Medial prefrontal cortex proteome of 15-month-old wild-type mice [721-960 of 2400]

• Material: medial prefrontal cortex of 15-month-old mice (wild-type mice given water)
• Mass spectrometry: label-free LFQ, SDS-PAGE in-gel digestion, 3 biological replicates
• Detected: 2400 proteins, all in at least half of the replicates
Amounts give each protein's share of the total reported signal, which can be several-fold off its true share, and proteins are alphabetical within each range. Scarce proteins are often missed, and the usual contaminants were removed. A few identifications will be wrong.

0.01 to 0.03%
• Acaa2
• Acsf2
• Actr1b
• Adam22
• Add3
• Ahcy
• Ank3
• Anks1b
• App
• Aqp4
• Arf5
• Arfgef2
• Arl6ip5
• Arpc5
• Atic
• Auh
• Blmh
• Bpnt1
• Cacng3
• Calb2
• Camk2d
• Camk2g
• Chchd6
• Clip1
• Cmpk1
• Cntnap2
• Copa
• Cops4
• Cops7a
• Coro1b
• Coro2b
• Cpe
• Csnk2a1
• Cspg5
• Ctsd
• Cyfip1
• Dbnl
• Ddx1
• Dip2b
• Dlg1
• Dlg3
• Dnm2
• Dusp3
• Dync1i1
• Eif4g1
• Eif5a/Eif5a2
• Elob
• Epb41l2
• Epdr1
• Epha4
• Erc2
• Fabp5
• Fahd2a
• Gabbr1
• Gabbr2
• Gabra1
• Gabrb3
• Gabrg2
• Gdap1l1
• Git1
• Gmps
• Gna11
• Gnai2
• Gnas
• Gpr158
• Gpr37l1
• Grhpr
• Gria1
• Grm5
• Gsr
• Gsta4
• Hacd3
• Hadh
• Hadhb
• Hapln1
• Hepacam
• Hnrnpa0
• Hspa2
• Iars1
• Itpa
• Kcna2
• Kcnab2
• Lamb2
• Lamc1
• Lancl2
• Lars1
• Lasp1
• Lta4h
• Ly6h
• Maoa
• Maob
• Mapre2
• Marcks
• Me1
• Mgll
• Mink1
• Msn
• Mtch1
• Mthfd1l
• Mtor
• Mtx2
• Mug1
• Nap1l1
• Naxe
• Ncald
• Ndufb11
• Ndufb5
• Ndufb6
• Ndufs4
• Ndufs7
• Ndufs8
• Ndufv2
• Nebl
• Necap1
• Nefh
• Nlgn3
• Nme2
• Nono
• Nudt3
• Oat
• Osbpl1a
• Pafah1b2
• Palm
• Pcbp2
• Pcca
• Pccb
• Pcdh1
• Pde1a
• Pdhx
• Pfas
• Pgp
• Pitpnm1
• Plcl2
• Pld3
• Plxna4
• Ppid
• Ppm1h
• Ppp1cb
• Ppp2r5d
• Ppp2r5e
• Ppp3r1
• Ppp5c
• Prdx4
• Prps1
• Psat1
• Psma3
• Psma4
• Psma5
• Psmb2
• Psmb3
• Psmb6
• Psmb7
• Psmc1
• Psmc4
• Psmd13
• Psmd3
• Psmd5
• Ptbp2
• Ptpra
• Pygm
• Rab3b
• Rab3gap2
• Rap2a
• Rasal1
• Rpl11
• Rpl18
• Rpl23
• Rpl30
• Rpl32
• Rpl7a
• Rplp0
• Rpn1
• Rpn2
• Rps14
• Rps17
• Rps25
• Rps26
• Rps8
• Rps9
• Rtcb
• Rufy3
• Sacm1l
• Scai
• Septin9
• Serpina3k
• Sfn
• Slc1a4
• Slc30a3
• Snrnp200
• Sorbs2
• Stum
• Stxbp5l
• Tecpr1
• Timm44
• Tmx2
• Tollip
• Tprg1l
• Tpt1
• Tspan7
• Tst
• Ube2m
• Uggt1
• Ugp2
• Usp14
• Vat1
• Vat1l
• Vps26b
• Vps29
• Wdr37
• Wfs1
• Xpo1
• Yars1

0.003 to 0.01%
• Actr3b
• Adh5
• Anxa7
• Arfgef3
• Ass1
• Bag6
• Bsg
• Fkbp4
• Hibadh
• Kalrn
• Kcnma1
• Ncl
• Nf1
• Pals2
• Pdcd6ip
• Ranbp1
• Rpl27
• Rpl9
• Rplp1
• Rps23
• Rps5
• Snx3
• St13
• Tbc1d24
• Trim2
• Twf2
• Txnrd1
• Vapb